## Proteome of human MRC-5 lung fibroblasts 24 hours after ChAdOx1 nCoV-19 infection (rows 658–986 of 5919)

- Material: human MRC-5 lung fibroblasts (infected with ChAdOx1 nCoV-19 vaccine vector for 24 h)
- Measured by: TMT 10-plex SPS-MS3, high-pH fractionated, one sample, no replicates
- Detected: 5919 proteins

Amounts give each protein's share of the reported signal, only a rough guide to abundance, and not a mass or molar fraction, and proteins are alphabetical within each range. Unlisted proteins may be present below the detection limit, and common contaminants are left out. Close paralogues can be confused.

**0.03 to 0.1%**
gene	description
ACAA2	3-ketoacyl-CoA thiolase, mitochondrial
ACACA	Acetyl-CoA carboxylase 1
ADAM9	Disintegrin and metalloproteinase domain-containing protein 9
ADD1	Alpha-adducin
AKR1B1	Aldo-keto reductase family 1 member B1
ARPC5	Actin-related protein 2/3 complex subunit 5
ATP6V1B2	V-type proton ATPase subunit B, brain isoform
BAG3	BAG family molecular chaperone regulator 3
BTF3	Transcription factor BTF3
CCDC50	Coiled-coil domain-containing protein 50
CDC42	Cell division control protein 42 homolog
CKB	Creatine kinase B-type
CNP	2',3'-cyclic-nucleotide 3'-phosphodiesterase
COLGALT1	Procollagen galactosyltransferase 1
COMT	Catechol O-methyltransferase
CUL1	Cullin-1
DECR1	2,4-dienoyl-CoA reductase [(3E)-enoyl-CoA-producing], mitochondrial
DLD	Dihydrolipoyl dehydrogenase, mitochondrial
DYNC1LI1	Cytoplasmic dynein 1 light intermediate chain 1
EFTUD2	116 kDa U5 small nuclear ribonucleoprotein component
EIF2S1	Eukaryotic translation initiation factor 2 subunit 1
EMC1	ER membrane protein complex subunit 1
EML4	Echinoderm microtubule-associated protein-like 4
EPS15L1	Epidermal growth factor receptor substrate 15-like 1
EXOC8	Exocyst complex component 8
EZR	Ezrin
FAM98A	Protein FAM98A
FARP1	FERM, ARHGEF and pleckstrin domain-containing protein 1
FUBP3	Far upstream element-binding protein 3
GIGYF2	GRB10-interacting GYF protein 2
GNAI2	Guanine nucleotide-binding protein G(i) subunit alpha-2
GTPBP4	GTP-binding protein 4
HK2	Hexokinase-2
HLA-A	HLA class I histocompatibility antigen, A alpha chain
HSPG2	Basement membrane-specific heparan sulfate proteoglycan core protein
IFI16	Gamma-interferon-inducible protein 16
IGF2BP3	Insulin-like growth factor 2 mRNA-binding protein 3
JCAD	Junctional cadherin 5-associated protein
KARS1	Lysine--tRNA ligase
LAMB2	Laminin subunit beta-2
LRPAP1	Alpha-2-macroglobulin receptor-associated protein
MICAL2	[F-actin]-monooxygenase MICAL2
MTDH	Protein LYRIC
MTHFD1L	Monofunctional C1-tetrahydrofolate synthase, mitochondrial
NAP1L4	Nucleosome assembly protein 1-like 4
NAPG	Gamma-soluble NSF attachment protein
NEK9	Serine/threonine-protein kinase Nek9
NSUN2	RNA cytosine C(5)-methyltransferase NSUN2
NUCB1	Nucleobindin-1
NUP214	Nuclear pore complex protein Nup214
OAT	Ornithine aminotransferase, mitochondrial
OXCT1	Succinyl-CoA:3-ketoacid coenzyme A transferase 1, mitochondrial
P3H1	Prolyl 3-hydroxylase 1
PARVA	Alpha-parvin
PEA15	Astrocytic phosphoprotein PEA-15
PFKM	ATP-dependent 6-phosphofructokinase, muscle type
PGM3	Phosphoacetylglucosamine mutase
PITPNB	Phosphatidylinositol transfer protein beta isoform
PLAA	Phospholipase A-2-activating protein
PLCG1	1-phosphatidylinositol 4,5-bisphosphate phosphodiesterase gamma-1
POFUT2	GDP-fucose protein O-fucosyltransferase 2
POGLUT3	Protein O-glucosyltransferase 3
PRDX2	Peroxiredoxin-2
PRMT5	Protein arginine N-methyltransferase 5
PTGR1	Prostaglandin reductase 1
PTK7	Inactive tyrosine-protein kinase 7
PTPN23	Tyrosine-protein phosphatase non-receptor type 23
RABEP1	Rab GTPase-binding effector protein 1
RABGAP1	Rab GTPase-activating protein 1
RAC1	Ras-related C3 botulinum toxin substrate 1
RBM14	RNA-binding protein 14
RPL12	Large ribosomal subunit protein uL11
RPL13	Large ribosomal subunit protein eL13
RPL18A	Large ribosomal subunit protein eL20
RPL27	Large ribosomal subunit protein eL27
RPL28	Large ribosomal subunit protein eL28
RPL9	Large ribosomal subunit protein uL6
RPLP2	Large ribosomal subunit protein P2
RPS12	Small ribosomal subunit protein eS12
RPS15A	Small ribosomal subunit protein uS8
RRAS	Ras-related protein R-Ras
SAE1	SUMO-activating enzyme subunit 1
SDHA	Succinate dehydrogenase [ubiquinone] flavoprotein subunit, mitochondrial
SEC22B	Vesicle-trafficking protein SEC22b
SEC24C	Protein transport protein Sec24C
SH3BP4	SH3 domain-binding protein 4
SHMT2	Serine hydroxymethyltransferase, mitochondrial
SKIC2	Superkiller complex protein 2
SLC12A4	Solute carrier family 12 member 4
SLC25A3	Solute carrier family 25 member 3
SLFN5	Schlafen family member 5
SNTB2	Beta-2-syntrophin
SNX9	Sorting nexin-9
STAT3	Signal transducer and activator of transcription 3
STK10	Serine/threonine-protein kinase 10
STXBP1	Syntaxin-binding protein 1
SUB1	Activated RNA polymerase II transcriptional coactivator p15
SUGT1	Protein SGT1 homolog
SWAP70	Switch-associated protein 70
TES	Testin
TGFBI	Transforming growth factor-beta-induced protein ig-h3
TMOD3	Tropomodulin-3
TRIP12	E3 ubiquitin-protein ligase TRIP12
UAP1	UDP-N-acetylhexosamine pyrophosphorylase
UBE4B	Ubiquitin conjugation factor E4 B
USP15	Ubiquitin carboxyl-terminal hydrolase 15
USP24	Ubiquitin carboxyl-terminal hydrolase 24
USP7	Ubiquitin carboxyl-terminal hydrolase 7
VAT1L	Synaptic vesicle membrane protein VAT-1 homolog-like
VBP1	Prefoldin subunit 3
WASHC2C	WASH complex subunit 2C
WFS1	Wolframin
ZC3H7B	Zinc finger CCCH domain-containing protein 7B
ZFR	Zinc finger RNA-binding protein

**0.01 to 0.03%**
gene	protein name
ABCD3	ATP-binding cassette sub-family D member 3
ACAP2	Arf-GAP with coiled-coil, ANK repeat and PH domain-containing protein 2
ACSL3	Fatty acid CoA ligase Acsl3
ADAMTS1	A disintegrin and metalloproteinase with thrombospondin motifs 1
AK3	GTP:AMP phosphotransferase AK3, mitochondrial
AKAP12	A-kinase anchor protein 12
ALDH2	Aldehyde dehydrogenase, mitochondrial
ANP32A	Acidic leucine-rich nuclear phosphoprotein 32 family member A
ANXA4	Annexin A4
AP1B1	AP-1 complex subunit beta-1
API5	Apoptosis inhibitor 5
APMAP	Adipocyte plasma membrane-associated protein
ARPC1B	Actin-related protein 2/3 complex subunit 1B
ASAP1	Arf-GAP with SH3 domain, ANK repeat and PH domain-containing protein 1
ASNS	Asparagine synthetase [glutamine-hydrolyzing]
ATG7	Ubiquitin-like modifier-activating enzyme ATG7
ATP5PD	ATP synthase peripheral stalk subunit d, mitochondrial
ATXN10	Ataxin-10
BICD2	Protein bicaudal D homolog 2
BIN1	Myc box-dependent-interacting protein 1
CACYBP	Calcyclin-binding protein
CAPRIN1	Caprin-1
CASK	Peripheral plasma membrane protein CASK
CAVIN3	Caveolae-associated protein 3
CCAR1	Cell division cycle and apoptosis regulator protein 1
CCDC47	PAT complex subunit CCDC47
CCDC88A	Girdin
CD63	CD63 antigen
CDK5RAP3	CDK5 regulatory subunit-associated protein 3
CDV3	Protein CDV3 homolog
CLPX	ATP-dependent clpX-like chaperone, mitochondrial
CLTB	Clathrin light chain B
CNTNAP1	Contactin-associated protein 1
COL6A2	Collagen alpha-2(VI) chain
CPD	Carboxypeptidase D
CSNK2A1	Casein kinase II subunit alpha
CSRP2	Cysteine and glycine-rich protein 2
CUL2	Cullin-2
CYB5R1	NADH-cytochrome b5 reductase 1
CYCS	Cytochrome c
DBI	Acyl-CoA-binding protein
DDX23	Probable ATP-dependent RNA helicase DDX23
DNAJA2	DnaJ homolog subfamily A member 2
DNAJB1	DnaJ homolog subfamily B member 1
DNAJB4	DnaJ homolog subfamily B member 4
DPP9	Dipeptidyl peptidase 9
DPYSL3	Dihydropyrimidinase-related protein 3
DYNC1LI2	Cytoplasmic dynein 1 light intermediate chain 2
ECHS1	Enoyl-CoA hydratase, mitochondrial
EIF2AK2	Interferon-induced, double-stranded RNA-activated protein kinase
EIF2B3	Translation initiation factor eIF2B subunit gamma
EIF3E	Eukaryotic translation initiation factor 3 subunit E
EIF3G	Eukaryotic translation initiation factor 3 subunit G
EPHA2	Ephrin type-A receptor 2
ERAP1	Endoplasmic reticulum aminopeptidase 1
ETF1	Eukaryotic peptide chain release factor subunit 1
EXOC1	Exocyst complex component 1
FBN2	Fibrillin-2
FHL1	Four and a half LIM domains protein 1
FLOT2	Flotillin-2
FNDC3B	Fibronectin type III domain-containing protein 3B
FOCAD	Focadhesin
FXR1	RNA-binding protein FXR1
GLRX3	Glutaredoxin-3
GLS	Glutaminase kidney isoform, mitochondrial
GMPS	GMP synthase [glutamine-hydrolyzing]
GNA11	Guanine nucleotide-binding protein subunit alpha-11
GNAS	Guanine nucleotide-binding protein G(s) subunit alpha isoforms XLas
GNPDA1	Glucosamine-6-phosphate deaminase 1
GOLGA2	Golgin subfamily A member 2
GPC1	Glypican-1
GSR	Glutathione reductase, mitochondrial
GSS	Glutathione synthetase
GYG1	Glycogenin-1
GYS1	Glycogen [starch] synthase, muscle
HDAC2	Histone deacetylase 2
HNRNPA1	Heterogeneous nuclear ribonucleoprotein A1
HNRNPAB	Heterogeneous nuclear ribonucleoprotein A/B
HSPA2	Heat shock-related 70 kDa protein 2
HSPA4L	Heat shock 70 kDa protein 4L
IGFBP5	Insulin-like growth factor-binding protein 5
ILF2	Interleukin enhancer-binding factor 2
INPPL1	Phosphatidylinositol 3,4,5-trisphosphate 5-phosphatase 2
IPO9	Importin-9
IRAG1	Inositol 1,4,5-triphosphate receptor associated 1
ITGA3	Integrin alpha-3
ITSN1	Intersectin-1
KANK2	KN motif and ankyrin repeat domain-containing protein 2
KHDRBS1	KH domain-containing, RNA-binding, signal transduction-associated protein 1
KIF1C	Kinesin-like protein KIF1C
KYAT3	Kynurenine--oxoglutarate transaminase 3
LARP1	La-related protein 1
LIMS1	LIM and senescent cell antigen-like-containing domain protein 1
LMNB1	Lamin-B1
LONP1	Lon protease homolog, mitochondrial
LRRFIP1	Leucine-rich repeat flightless-interacting protein 1
LTN1	E3 ubiquitin-protein ligase listerin
MACROH2A1	Core histone macro-H2A.1
MCAM	Cell surface glycoprotein MUC18
ME1	NADP-dependent malic enzyme
MFGE8	Lactadherin
MLEC	Malectin
MOV10	Helicase MOV-10
MT2A	Metallothionein-2
MTOR	Serine/threonine-protein kinase mTOR
MTREX	Exosome RNA helicase MTR4
MYO1E	Unconventional myosin-Ie
NAGK	N-acetyl-D-glucosamine kinase
NANS	N-acetylneuraminate-9-phosphate synthase
NASP	Nuclear autoantigenic sperm protein
NAT10	RNA cytidine acetyltransferase
NCK1	SH2/SH3 adapter protein NCK1
NEMF	Ribosome quality control complex subunit NEMF
NIBAN1	Protein Niban 1
NLN	Neurolysin, mitochondrial
NOP56	Nucleolar protein 56
NOP58	Nucleolar protein 58
NPTN	Neuroplastin
NSDHL	Sterol-4-alpha-carboxylate 3-dehydrogenase, decarboxylating
NSFL1C	NSFL1 cofactor p47
NT5C2	Cytosolic purine 5'-nucleotidase
NUP205	Nuclear pore complex protein Nup205
OGA	Protein O-GlcNAcase
OSBPL8	Oxysterol-binding protein-related protein 8
OXSR1	Serine/threonine-protein kinase OSR1
P3H2	Prolyl 3-hydroxylase 2
PABPC4	Polyadenylate-binding protein 4
PACS1	Phosphofurin acidic cluster sorting protein 1
PGM2	Phosphopentomutase
PHPT1	14 kDa phosphohistidine phosphatase
PICALM	Phosphatidylinositol-binding clathrin assembly protein
PITPNA	Phosphatidylinositol transfer protein alpha isoform
PLCB4	1-phosphatidylinositol 4,5-bisphosphate phosphodiesterase beta-4
PLOD3	Multifunctional procollagen lysine hydroxylase and glycosyltransferase LH3
PLXNA3	Plexin-A3
PPM1G	Protein phosphatase 1G
PPP2R5D	Serine/threonine-protein phosphatase 2A 56 kDa regulatory subunit delta isoform
PRKAA1	5'-AMP-activated protein kinase catalytic subunit alpha-1
PRKAR1A	cAMP-dependent protein kinase type I-alpha regulatory subunit
PRKAR2A	cAMP-dependent protein kinase type II-alpha regulatory subunit
PRKCA	Protein kinase C alpha type
PRMT1	Protein arginine N-methyltransferase 1
PRPS1	Ribose-phosphate pyrophosphokinase 1
PRRC2A	Protein PRRC2A
PSAT1	Phosphoserine aminotransferase
PSMB5	Proteasome subunit beta type-5
PSMB7	Proteasome subunit beta type-7
PSMD13	26S proteasome non-ATPase regulatory subunit 13
PSMD5	26S proteasome non-ATPase regulatory subunit 5
PSMD7	26S proteasome non-ATPase regulatory subunit 7
PTBP1	Polypyrimidine tract-binding protein 1
RAB14	Ras-related protein Rab-14
RAB2A	Ras-related protein Rab-2A
RAB5C	Ras-related protein Rab-5C
RASA1	Ras GTPase-activating protein 1
RBM25	RNA-binding protein 25
RIPK1	Receptor-interacting serine/threonine-protein kinase 1
RPAP3	RNA polymerase II-associated protein 3
RPL19	Large ribosomal subunit protein eL19
RPL34	Large ribosomal subunit protein eL34
RPS7	Small ribosomal subunit protein eS7
SAR1A	Small COPII coat GTPase SAR1A
SCFD1	Sec1 family domain-containing protein 1
SCRIB	Protein scribble homolog
SEC63	Translocation protein SEC63 homolog
SELENBP1	Methanethiol oxidase
SERPINE1	Plasminogen activator inhibitor 1
SET	Protein SET
SH3PXD2B	SH3 and PX domain-containing protein 2B
SLC25A24	Mitochondrial adenyl nucleotide antiporter SLC25A24
SMC1A	Structural maintenance of chromosomes protein 1A
SMC3	Structural maintenance of chromosomes protein 3
SNRPD2	Small nuclear ribonucleoprotein Sm D2
SNRPD3	Small nuclear ribonucleoprotein Sm D3
SPARC	SPARC
SQOR	Sulfide:quinone oxidoreductase, mitochondrial
SRGAP1	SLIT-ROBO Rho GTPase-activating protein 1
SRM	Spermidine synthase
STUB1	E3 ubiquitin-protein ligase CHIP
SUPT5H	Transcription elongation factor SPT5
SYNPO2	Synaptopodin-2
TACC1	Transforming acidic coiled-coil-containing protein 1
TBC1D9B	TBC1 domain family member 9B
TCAF1	TRPM8 channel-associated factor 1
TCF25	Ribosome quality control complex subunit TCF25
TFG	Protein TFG
THOP1	Thimet oligopeptidase
TMED10	Transmembrane emp24 domain-containing protein 10
TMED2	Transmembrane emp24 domain-containing protein 2
TMEM214	Transmembrane protein 214
TMSB10	Thymosin beta-10
TMX3	Protein disulfide-isomerase TMX3
TNS3	Tensin-3
TOR1AIP1	Torsin-1A-interacting protein 1
TPM1	Tropomyosin alpha-1 chain
TRAP1	Heat shock protein 75 kDa, mitochondrial
TRAPPC8	Trafficking protein particle complex subunit 8
TRIM32	E3 ubiquitin-protein ligase TRIM32
TRIP6	Thyroid receptor-interacting protein 6
TRPV2	Transient receptor potential cation channel subfamily V member 2
TUBA1A	Tubulin alpha-1A chain
TWF2	Twinfilin-2
U2AF2	Splicing factor U2AF 65 kDa subunit
UBE2N	Ubiquitin-conjugating enzyme E2 N
UBFD1	Ubiquitin domain-containing protein UBFD1
UPF2	Regulator of nonsense transcripts 2
UQCRC2	Cytochrome b-c1 complex subunit 2, mitochondrial
VPS18	Vacuolar protein sorting-associated protein 18 homolog
VPS26A	Vacuolar protein sorting-associated protein 26A
WNK1	Serine/threonine-protein kinase WNK1
WNT5A	Protein Wnt-5a
XRN2	5'-3' exoribonuclease 2
YAP1	Transcriptional coactivator YAP1
YLPM1	YLP motif-containing protein 1
YWHAG	14-3-3 protein gamma